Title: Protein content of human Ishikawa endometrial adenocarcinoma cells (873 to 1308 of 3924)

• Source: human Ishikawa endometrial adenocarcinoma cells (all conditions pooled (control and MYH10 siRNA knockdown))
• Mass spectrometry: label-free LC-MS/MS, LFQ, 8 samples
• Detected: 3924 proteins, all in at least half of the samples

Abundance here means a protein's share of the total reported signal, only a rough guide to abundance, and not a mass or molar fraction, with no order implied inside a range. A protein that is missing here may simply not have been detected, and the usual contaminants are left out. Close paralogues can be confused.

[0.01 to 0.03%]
gene	protein_name
AARS2	Alanine--tRNA ligase, mitochondrial
ABCD3	ATP-binding cassette sub-family D member 3
ACAA1	3-ketoacyl-CoA thiolase, peroxisomal
ACADM	Medium-chain specific acyl-CoA dehydrogenase, mitochondrial
ACOT7	Cytosolic acyl coenzyme A thioester hydrolase
ACOX1	Peroxisomal acyl-coenzyme A oxidase 1
ACP1	Low molecular weight phosphotyrosine protein phosphatase
ADAR	Double-stranded RNA-specific adenosine deaminase
ADRM1	Proteasomal ubiquitin receptor ADRM1
ADSL	Adenylosuccinate lyase
AGK	Acylglycerol kinase, mitochondrial
AIFM1	Apoptosis-inducing factor 1, mitochondrial
AK2	Adenylate kinase 2, mitochondrial
AK4	Adenylate kinase 4, mitochondrial
AKR1B1	Aldo-keto reductase family 1 member B1
ALDH1L1	Cytosolic 10-formyltetrahydrofolate dehydrogenase
ALDH6A1	Methylmalonate-semialdehyde/malonate-semialdehyde dehydrogenase [acylating], mitochondrial
ANK3	Ankyrin-3
ANXA7	Annexin A7
AP2A1	AP-2 complex subunit alpha-1
AP2B1	AP-2 complex subunit beta
AQR	RNA helicase aquarius
ARF6	ADP-ribosylation factor 6
ARFGAP1	ADP-ribosylation factor GTPase-activating protein 1
ARL3	ADP-ribosylation factor-like protein 3
ARL6IP5	PRA1 family protein 3
ARPC4	Actin-related protein 2/3 complex subunit 4
ARPC5	Actin-related protein 2/3 complex subunit 5
ASNS	Asparagine synthetase [glutamine-hydrolyzing]
ASRGL1	Isoaspartyl peptidase/L-asparaginase
ATAD3A	ATPase family AAA domain-containing protein 3A
ATP2B4	Plasma membrane calcium-transporting ATPase 4
ATP5PD	ATP synthase peripheral stalk subunit d, mitochondrial
ATP5PO	ATP synthase peripheral stalk subunit OSCP, mitochondrial
ATP6V1B2	V-type proton ATPase subunit B, brain isoform
BAG1	BAG family molecular chaperone regulator 1
BAIAP2	BAR/IMD domain-containing adapter protein 2
BCCIP	BRCA2 and CDKN1A-interacting protein
BCLAF1	Bcl-2-associated transcription factor 1
BDH1	D-beta-hydroxybutyrate dehydrogenase, mitochondrial
BDH2	Dehydrogenase/reductase SDR family member 6
BLVRA	Biliverdin reductase A
BPNT2	Golgi-resident adenosine 3',5'-bisphosphate 3'-phosphatase
BRI3BP	BRI3-binding protein
BUB3	Mitotic checkpoint protein BUB3
CALD1	Caldesmon
CAPN2	Calpain-2 catalytic subunit
CAPZA2	F-actin-capping protein subunit alpha-2
CARHSP1	Calcium-regulated heat-stable protein 1
CAV1	Caveolin-1
CBFB	Core-binding factor subunit beta
CBS	Cystathionine beta-synthase
CBX1	Chromobox protein homolog 1
CCDC124	Coiled-coil domain-containing protein 124
CCDC47	PAT complex subunit CCDC47
CCDC6	Coiled-coil domain-containing protein 6
CD2AP	CD2-associated protein
CDC42BPG	Serine/threonine-protein kinase MRCK gamma
CDC5L	Cell division cycle 5-like protein
CDK5RAP3	CDK5 regulatory subunit-associated protein 3
CDK7	Cyclin-dependent kinase 7
CDV3	Protein CDV3 homolog
CERT1	Ceramide transfer protein
CFL2	Cofilin-2
CHD3	Chromodomain-helicase-DNA-binding protein 3
CHD4	Chromodomain-helicase-DNA-binding protein 4
CHMP5	Charged multivesicular body protein 5
CIAPIN1	Anamorsin
CISD1	CDGSH iron-sulfur domain-containing protein 1
CLTA	Clathrin light chain A
CMBL	Carboxymethylenebutenolidase homolog
CNP	2',3'-cyclic-nucleotide 3'-phosphodiesterase
COPS2	COP9 signalosome complex subunit 2
COPS6	COP9 signalosome complex subunit 6
COQ9	Ubiquinone biosynthesis protein COQ9, mitochondrial
COX6B1	Cytochrome c oxidase subunit 6B1
CPNE3	Copine-3
CPOX	Oxygen-dependent coproporphyrinogen-III oxidase, mitochondrial
CPT2	Carnitine O-palmitoyltransferase 2, mitochondrial
CRABP2	Cellular retinoic acid-binding protein 2
CRKL	Crk-like protein
CRYZ	Quinone oxidoreductase
CSDE1	Cold shock domain-containing protein E1
CSK	Tyrosine-protein kinase CSK
CTNND1	Catenin delta-1
CTSC	Dipeptidyl peptidase 1
CTSZ	Cathepsin Z
CYB5A	Cytochrome b5
DBI	Acyl-CoA-binding protein
DDAH2	Putative hydrolase DDAH2
DDX19A/DDX19B	ATP-dependent RNA helicase DDX19A
DDX21	Nucleolar RNA helicase 2
DDX6	Probable ATP-dependent RNA helicase DDX6
DECR1	2,4-dienoyl-CoA reductase [(3E)-enoyl-CoA-producing], mitochondrial
DENR	Density-regulated protein
DHCR7	7-dehydrocholesterol reductase
DIAPH1	Protein diaphanous homolog 1
DKC1	H/ACA ribonucleoprotein complex subunit DKC1
DNAJA2	DnaJ homolog subfamily A member 2
DNAJB1	DnaJ homolog subfamily B member 1
DNM1L	Dynamin-1-like protein
DPYSL2	Dihydropyrimidinase-related protein 2
DPYSL4	Dihydropyrimidinase-related protein 4
DRG1	Developmentally-regulated GTP-binding protein 1
DSP	Desmoplakin
DTYMK	Thymidylate kinase
DYNLL1	Dynein light chain 1, cytoplasmic
ECHDC1	Ethylmalonyl-CoA decarboxylase
ECI2	Enoyl-CoA delta isomerase 2
EFTUD2	116 kDa U5 small nuclear ribonucleoprotein component
EHD1	EH domain-containing protein 1
EIF1/EIF1B	Eukaryotic translation initiation factor 1
EIF1AX/EIF1AY	Eukaryotic translation initiation factor 1A, X-chromosomal
EIF2B1	Translation initiation factor eIF2B subunit alpha
EIF2S2	Eukaryotic translation initiation factor 2 subunit 2
EIF3B	Eukaryotic translation initiation factor 3 subunit B
EIF3D	Eukaryotic translation initiation factor 3 subunit D
EIF3E	Eukaryotic translation initiation factor 3 subunit E
EIF3F	Eukaryotic translation initiation factor 3 subunit F
EIF3G	Eukaryotic translation initiation factor 3 subunit G
EIF3H	Eukaryotic translation initiation factor 3 subunit H
EIF3I	Eukaryotic translation initiation factor 3 subunit I
EIF3J	Eukaryotic translation initiation factor 3 subunit J
EIF3K	Eukaryotic translation initiation factor 3 subunit K
EIF3M	Eukaryotic translation initiation factor 3 subunit M
EIF4A3	Eukaryotic initiation factor 4A-III
EIF4B	Eukaryotic translation initiation factor 4B
EIF4G2	Eukaryotic translation initiation factor 4 gamma 2
ELMOD2	ELMO domain-containing protein 2
ELOB	Elongin-B
EPB41L2	Band 4.1-like protein 2
EPHA2	Ephrin type-A receptor 2
ERMP1	Endoplasmic reticulum metallopeptidase 1
ERP44	Endoplasmic reticulum resident protein 44
ESYT2	Extended synaptotagmin-2
EXOC2	Exocyst complex component 2
FADS2	Acyl-CoA 6-desaturase
FAF2	FAS-associated factor 2
FAM98B	Protein FAM98B
FARSB	Phenylalanine--tRNA ligase beta subunit
FBL	rRNA 2'-O-methyltransferase fibrillarin
FBP1	Fructose-1,6-bisphosphatase 1
FDFT1	Squalene synthase
FERMT2	Fermitin family homolog 2
FKBP10	Peptidyl-prolyl cis-trans isomerase FKBP10
FKBP2	Peptidyl-prolyl cis-trans isomerase FKBP2
FKBP8	Peptidyl-prolyl cis-trans isomerase FKBP8
FXR1	RNA-binding protein FXR1
GATD3	Glutamine amidotransferase-like class 1 domain-containing protein 3, mitochondrial
GCN1	Stalled ribosome sensor GCN1
GDA	Guanine deaminase
GDI1	Rab GDP dissociation inhibitor alpha
GGCT	Gamma-glutamylcyclotransferase
GLG1	Golgi apparatus protein 1
GLOD4	Glyoxalase domain-containing protein 4
GLRX3	Glutaredoxin-3
GLUL	Glutamine synthetase
GMPS	GMP synthase [glutamine-hydrolyzing]
GNAI3	Guanine nucleotide-binding protein G(i) subunit alpha-3
GNPDA1	Glucosamine-6-phosphate deaminase 1
GNS	N-acetylglucosamine-6-sulfatase
GOLIM4	Golgi integral membrane protein 4
GOLM1	Golgi membrane protein 1
GORASP2	Golgi reassembly-stacking protein 2
GPX7	Glutathione peroxidase 7
GPX8	Probable glutathione peroxidase 8
GRSF1	G-rich sequence factor 1
GSPT1	Eukaryotic peptide chain release factor GTP-binding subunit ERF3A
GSS	Glutathione synthetase
GSTO1	Glutathione S-transferase omega-1
HDAC2	Histone deacetylase 2
HDLBP	Vigilin
HEBP1	Heme-binding protein 1
HEBP2	Heme-binding protein 2
HEXIM1	Protein HEXIM1
HK2	Hexokinase-2
HLA-B	HLA class I histocompatibility antigen, B alpha chain
HLA-C	HLA class I histocompatibility antigen, C alpha chain
HMGA1	High mobility group protein HMG-I/HMG-Y
HMGN5	High mobility group nucleosome-binding domain-containing protein 5
HPRT1	Hypoxanthine-guanine phosphoribosyltransferase
HSPA4L	Heat shock 70 kDa protein 4L
HUWE1	E3 ubiquitin-protein ligase HUWE1
IARS2	Isoleucine--tRNA ligase, mitochondrial
IDE	Insulin-degrading enzyme
IDH3B	Isocitrate dehydrogenase [NAD] subunit beta, mitochondrial
IGF2BP3	Insulin-like growth factor 2 mRNA-binding protein 3
IGF2R	Cation-independent mannose-6-phosphate receptor
IKBIP	Inhibitor of nuclear factor kappa-B kinase-interacting protein
IMPDH1	Inosine-5'-monophosphate dehydrogenase 1
IPO4	Importin-4
IPO7	Importin-7
ITPA	Inosine triphosphate pyrophosphatase
ITPR3	Inositol 1,4,5-trisphosphate-gated calcium channel ITPR3
JPT1	Jupiter microtubule associated homolog 1
KIF20A	Kinesin-like protein KIF20A
KIFC1	Kinesin-like protein KIFC1
KPNA3	Importin subunit alpha-4
LGMN	Legumain
LMAN1	Protein ERGIC-53
LMNB2	Lamin-B2
LPCAT1	Lysophosphatidylcholine acyltransferase 1
LPCAT2	Lysophosphatidylcholine acyltransferase 2
LRRC40	Leucine-rich repeat-containing protein 40
LRRFIP1	Leucine-rich repeat flightless-interacting protein 1
LYPLA1	Acyl-protein thioesterase 1
MAGT1	Dolichyl-diphosphooligosaccharide--protein glycosyltransferase subunit MAGT1
MAL2	Protein MAL2
MAP2K1	Dual specificity mitogen-activated protein kinase kinase 1
MBOAT7	Membrane-bound acylglycerophosphatidylinositol O-acyltransferase MBOAT7
MCCC2	Methylcrotonoyl-CoA carboxylase beta chain, mitochondrial
MCM2	DNA replication licensing factor MCM2
MCM3	DNA replication licensing factor MCM3
MCM5	DNA replication licensing factor MCM5
MCM6	DNA replication licensing factor MCM6
MCTS1	Malignant T-cell-amplified sequence 1
METAP1	Methionine aminopeptidase 1
METAP2	Methionine aminopeptidase 2
MEX3D	RNA-binding protein MEX3D
MGST3	Glutathione S-transferase 3, mitochondrial
MOGS	Mannosyl-oligosaccharide glucosidase
MRPL39	Large ribosomal subunit protein mL39
MSMO1	Methylsterol monooxygenase 1
MTDH	Protein LYRIC
MYG1	MYG1 exonuclease
MYH10	Myosin-10
MYL9	Myosin regulatory light polypeptide 9
NAA10	N-alpha-acetyltransferase 10
NANS	N-acetylneuraminate-9-phosphate synthase
NCEH1	Neutral cholesterol ester hydrolase 1
NCKAP1	Nck-associated protein 1
NDUFA10	NADH dehydrogenase [ubiquinone] 1 alpha subcomplex subunit 10, mitochondrial
NDUFS2	NADH dehydrogenase [ubiquinone] iron-sulfur protein 2, mitochondrial
NDUFS3	NADH dehydrogenase [ubiquinone] iron-sulfur protein 3, mitochondrial
NDUFS8	NADH dehydrogenase [ubiquinone] iron-sulfur protein 8, mitochondrial
NDUFV1	NADH dehydrogenase [ubiquinone] flavoprotein 1, mitochondrial
NIBAN2	Protein Niban 2
NMT1	Glycylpeptide N-tetradecanoyltransferase 1
NNT	NAD(P) transhydrogenase, mitochondrial
NOLC1	Nucleolar and coiled-body phosphoprotein 1
NOMO2/NOMO3/NOMO1	BOS complex subunit NOMO2
NOP56	Nucleolar protein 56
NSDHL	Sterol-4-alpha-carboxylate 3-dehydrogenase, decarboxylating
NSF	Vesicle-fusing ATPase
NSFL1C	NSFL1 cofactor p47
NT5DC1	5'-nucleotidase domain-containing protein 1
NUCB1	Nucleobindin-1
NUDT21	Cleavage and polyadenylation specificity factor subunit 5
NUMA1	Nuclear mitotic apparatus protein 1
NUP93	Nuclear pore complex protein Nup93
OCIAD1	OCIA domain-containing protein 1
OCIAD2	OCIA domain-containing protein 2
OPA1	Dynamin-like GTPase OPA1, mitochondrial
OSBP	Oxysterol-binding protein 1
OTUB1	Ubiquitin thioesterase OTUB1
OXCT1	Succinyl-CoA:3-ketoacid coenzyme A transferase 1, mitochondrial
PABPN1/BCL2L2	Polyadenylate-binding protein 2
PACSIN2	Protein kinase C and casein kinase substrate in neurons protein 2
PAFAH1B1	Platelet-activating factor acetylhydrolase IB subunit beta
PAIP1	Polyadenylate-binding protein-interacting protein 1
PAPOLA	Poly(A) polymerase alpha
PBK	Lymphokine-activated killer T-cell-originated protein kinase
PBRM1	Protein polybromo-1
PCYOX1	Prenylcysteine oxidase 1
PCYT1A	Choline-phosphate cytidylyltransferase A
PDCD6IP	Programmed cell death 6-interacting protein
PDHA1	Pyruvate dehydrogenase E1 component subunit alpha, somatic form, mitochondrial
PFKM	ATP-dependent 6-phosphofructokinase, muscle type
PGAM5	Serine/threonine-protein phosphatase PGAM5, mitochondrial
PGM3	Phosphoacetylglucosamine mutase
PHPT1	14 kDa phosphohistidine phosphatase
PICALM	Phosphatidylinositol-binding clathrin assembly protein
PIGT	GPI-anchor transamidase component PIGT
PIN1	Peptidyl-prolyl cis-trans isomerase NIMA-interacting 1
PIR	Pirin
PITPNB	Phosphatidylinositol transfer protein beta isoform
PKP2	Plakophilin-2
PLIN3	Perilipin-3
PLPBP	Pyridoxal phosphate homeostasis protein
PLS1	Plastin-1
PODXL	Podocalyxin
POTEE/POTEF/POTEI	POTE ankyrin domain family member E
PPA2	Inorganic pyrophosphatase 2, mitochondrial
PPL	Periplakin
PPM1G	Protein phosphatase 1G
PPME1	Protein phosphatase methylesterase 1
PPP3CA	Protein phosphatase 3 catalytic subunit alpha
PRKACA	cAMP-dependent protein kinase catalytic subunit alpha
PRKAG1	5'-AMP-activated protein kinase subunit gamma-1
PRKAR1A	cAMP-dependent protein kinase type I-alpha regulatory subunit
PRKRA	Interferon-inducible double-stranded RNA-dependent protein kinase activator A
PRPF40A	Pre-mRNA-processing factor 40 homolog A
PRPSAP2	Phosphoribosyl pyrophosphate synthase-associated protein 2
PRXL2A	Peroxiredoxin-like 2A
PSMD12	26S proteasome non-ATPase regulatory subunit 12
PSMD14	26S proteasome non-ATPase regulatory subunit 14
PSMD4	26S proteasome non-ATPase regulatory subunit 4
PSMD6	26S proteasome non-ATPase regulatory subunit 6
PSME3	Proteasome activator complex subunit 3
PSMG1	Proteasome assembly chaperone 1
PTGR1	Prostaglandin reductase 1
PTPA	Serine/threonine-protein phosphatase 2A activator
PTPN11	Tyrosine-protein phosphatase non-receptor type 11
PURA	Transcriptional activator protein Pur-alpha
PYCR1	Pyrroline-5-carboxylate reductase 1, mitochondrial
PYGB	Glycogen phosphorylase, brain form
RAB13	Ras-related protein Rab-13
RAB21	Ras-related protein Rab-21
RAB3D	Ras-related protein Rab-3D
RAB8A	Ras-related protein Rab-8A
RAD23B	UV excision repair protein RAD23 homolog B
RANGAP1	Ran GTPase-activating protein 1
RBBP7	Histone-binding protein RBBP7
RBM12	RNA-binding protein 12
RBM14	RNA-binding protein 14
RBM39	RNA-binding protein 39
RBM4	RNA-binding protein 4
RCC1	Regulator of chromosome condensation
RCN3	Reticulocalbin-3
RDX	Radixin
RECQL	ATP-dependent DNA helicase Q1
RER1	Protein RER1
RFC2	Replication factor C subunit 2
RPA2	Replication protein A 32 kDa subunit
RPA3	Replication protein A 14 kDa subunit
S100A13	Protein S100-A13
S100A6	Protein S100-A6
SAE1	SUMO-activating enzyme subunit 1
SAMHD1	Deoxynucleoside triphosphate triphosphohydrolase SAMHD1
SBDS	Ribosome maturation protein SBDS
SCD	Stearoyl-CoA desaturase
SCRN1	Secernin-1
SEC11A	Signal peptidase complex catalytic subunit SEC11A
SEC23A	Protein transport protein Sec23A
SEPHS1	Selenide, water dikinase 1
SEPTIN11	Septin-11
SERPINB6	Serpin B6
SF1	Splicing factor 1
SF3A1	Splicing factor 3A subunit 1
SF3A2	Splicing factor 3A subunit 2
SF3B2	Splicing factor 3B subunit 2
SF3B3	Splicing factor 3B subunit 3
SF3B4	Splicing factor 3B subunit 4
SFXN1	Sideroflexin-1
SGTA	Small glutamine-rich tetratricopeptide repeat-containing protein alpha
SH3BGRL	Adapter SH3BGRL
SKP1	S-phase kinase-associated protein 1
SLC16A1	Monocarboxylate transporter 1
SLC16A3	Monocarboxylate transporter 4
SLC25A24	Mitochondrial adenyl nucleotide antiporter SLC25A24
SLC38A2	Sodium-coupled neutral amino acid symporter 2
SLC44A2	Choline transporter-like protein 2
SMC1A	Structural maintenance of chromosomes protein 1A
SMCHD1	Structural maintenance of chromosomes flexible hinge domain-containing protein 1
SMU1	WD40 repeat-containing protein SMU1
SNAP23	Synaptosomal-associated protein 23
SNRPB/SNRPN	Small nuclear ribonucleoprotein-associated proteins B and B'
SNRPE	Small nuclear ribonucleoprotein E
SNX1	Sorting nexin-1
SNX3	Sorting nexin-3
SPCS2	Signal peptidase complex subunit 2
SPON1	Spondin-1
SPTBN1	Spectrin beta chain, non-erythrocytic 1
SRM	Spermidine synthase
SRP54	Signal recognition particle subunit SRP54
SRP68	Signal recognition particle subunit SRP68
SRP9	Signal recognition particle 9 kDa protein
SRPRB	Signal recognition particle receptor subunit beta
SRRT	Serrate RNA effector molecule homolog
SRSF9	Serine/arginine-rich splicing factor 9
SSBP1	Single-stranded DNA-binding protein, mitochondrial
STT3B	Dolichyl-diphosphooligosaccharide--protein glycosyltransferase subunit STT3B
SUCLA2	Succinate--CoA ligase [ADP-forming] subunit beta, mitochondrial
SUCLG2	Succinate--CoA ligase [GDP-forming] subunit beta, mitochondrial
SUMF2	Inactive C-alpha-formylglycine-generating enzyme 2
SUMO1/SUMO1P1	Small ubiquitin-related modifier 1
SYNGR2	Synaptogyrin-2
SYNJ2BP	Synaptojanin-2-binding protein
SYPL1	Synaptophysin-like protein 1
TAF15	TATA-binding protein-associated factor 2N
TBCB	Tubulin-folding cofactor B
TCEA1	Transcription elongation factor A protein 1
TECR	Very-long-chain enoyl-CoA reductase
TES	Testin
TFG	Protein TFG
THRAP3	Thyroid hormone receptor-associated protein 3
TIMM50	Mitochondrial import inner membrane translocase subunit TIM50
TM9SF2	Transmembrane 9 superfamily member 2
TM9SF4	Transmembrane 9 superfamily member 4
TMA7/TMA7B	Translation machinery-associated protein 7
TMED4	Transmembrane emp24 domain-containing protein 4
TMOD3	Tropomodulin-3
TMSB10	Thymosin beta-10
TNPO1	Transportin-1
TOP2B	DNA topoisomerase 2-beta
TOR1AIP1	Torsin-1A-interacting protein 1
TP53I3	Quinone oxidoreductase PIG3
TPD52	Tumor protein D52
TPD52L2	Tumor protein D54
TPM1	Tropomyosin alpha-1 chain
TPR	Nucleoprotein TPR
TRA2B	Transformer-2 protein homolog beta
TRAM1	Translocating chain-associated membrane protein 1
TRAP1	Heat shock protein 75 kDa, mitochondrial
TRIM25	E3 ubiquitin/ISG15 ligase TRIM25
TSPO	Translocator protein
TUBB4A	Tubulin beta-4A chain
TXNDC12	Thioredoxin domain-containing protein 12
U2SURP	U2 snRNP-associated SURP motif-containing protein
UBA2	SUMO-activating enzyme subunit 2
UBA3	NEDD8-activating enzyme E1 catalytic subunit
UBAP2L	Ubiquitin-associated protein 2-like
UBE2H	Ubiquitin-conjugating enzyme E2 H
UBE2K	Ubiquitin-conjugating enzyme E2 K
UBQLN1	Ubiquilin-1
UBXN7	UBX domain-containing protein 7
UCHL5	Ubiquitin carboxyl-terminal hydrolase isozyme L5
UFC1	Ubiquitin-fold modifier-conjugating enzyme 1
UFM1	Ubiquitin-fold modifier 1
UGDH	UDP-glucose 6-dehydrogenase
UGGT1	UDP-glucose:glycoprotein glucosyltransferase 1
UGP2	UTP--glucose-1-phosphate uridylyltransferase
UPF1	Regulator of nonsense transcripts 1
UROD	Uroporphyrinogen decarboxylase
USO1	General vesicular transport factor p115
USP7	Ubiquitin carboxyl-terminal hydrolase 7
USP9X	Ubiquitin carboxyl-terminal hydrolase 9X
VAPB	Vesicle-associated membrane protein-associated protein B/C
VAT1	Synaptic vesicle membrane protein VAT-1 homolog
VPS4B	Vacuolar protein sorting-associated protein 4B
WDR82	WD repeat-containing protein 82
XPNPEP1	Xaa-Pro aminopeptidase 1
YARS1	Tyrosine--tRNA ligase, cytoplasmic
YBX3	Y-box-binding protein 3
YES1	Tyrosine-protein kinase Yes
ZNF207	BUB3-interacting and GLEBS motif-containing protein ZNF207